# LOC_Os03g59310 – 40S ribosomal protein S2, putative, expressed in Oryza sativa

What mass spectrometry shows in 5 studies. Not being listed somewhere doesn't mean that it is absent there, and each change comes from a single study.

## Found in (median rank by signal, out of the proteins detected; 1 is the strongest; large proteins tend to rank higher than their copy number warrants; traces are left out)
- seedling	rank 100 of 4200 (1 study)
- shoot (Oryza sativa with Rhizoctonia solani)	rank 110 of 4300 (1 study)
- shoot	rank 120 of 4300 (1 study)
- leaf	rank 670 of 4500 (2 studies, 490 to 850)
- anther	rank 610 of 1700 (1 study)
- leaf (Oryza sativa with Magnaporthe oryzae)	rank 1400 of 2300 (1 study)

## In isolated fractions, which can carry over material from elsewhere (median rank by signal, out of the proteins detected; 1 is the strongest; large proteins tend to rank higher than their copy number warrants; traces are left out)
- shoot, extracellular vesicles (Oryza sativa with Rhizoctonia solani)	rank 79 of 3300 (1 study)
- shoot, extracellular vesicles	rank 160 of 3900 (1 study)